Val-Ile

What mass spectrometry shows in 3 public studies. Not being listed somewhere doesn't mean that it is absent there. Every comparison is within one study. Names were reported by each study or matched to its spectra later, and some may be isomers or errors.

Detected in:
- feces (Homo sapiens) | 1 study
- A549 cells (Homo sapiens) | 1 study
- A549 cells (Homo sapiens with Rickettsia parkeri) | 1 study
- cecal contents (Mus musculus) | 1 study
- cecal contents (Mus musculus with Eggerthella lenta) | 1 study
- large intestine contents (Mus musculus) | 1 study
- large intestine contents (Mus musculus with Eggerthella lenta) | 1 study
- small intestine contents (Mus musculus) | 1 study
- small intestine contents (Mus musculus with Eggerthella lenta) | 1 study

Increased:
- age 2 months vs birth [feces of infants and young children]: 2.1-fold (n=40)
- age 6 months vs birth [feces of infants and young children]: 2.4-fold (n=40)
- age 24 months vs birth [feces of infants and young children]: 2.8-fold (n=40)